# Plasmodium falciparum PF3D7_0818600 (BEM46-like protein, putative)

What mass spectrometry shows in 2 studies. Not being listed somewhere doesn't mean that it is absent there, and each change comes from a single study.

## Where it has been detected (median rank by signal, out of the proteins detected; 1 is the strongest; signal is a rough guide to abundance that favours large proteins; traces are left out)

- cultured cells: #2800 of 4100 (1 study)

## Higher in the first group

- DPL deletion vs wild type, day 6 [Plasmodium falciparum IGP2 gametocytes in cultured human red blood cells]: 1.5-fold (n=4)
- DPL deletion vs wild type, day 9 [Plasmodium falciparum IGP2 gametocytes in cultured human red blood cells]: 2.1-fold (n=4)
- DPL deletion vs wild type, day 12 [Plasmodium falciparum IGP2 gametocytes in cultured human red blood cells]: 1.6-fold (n=4)

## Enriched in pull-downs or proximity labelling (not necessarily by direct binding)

- Sal alk probe pull-down vs DMSO vehicle [streptavidin pull-downs of click-labelled lysates from Plasmodium falciparum W2 blood-stage parasites]: quantified only in Sal alk probe (n=3, technical repeats)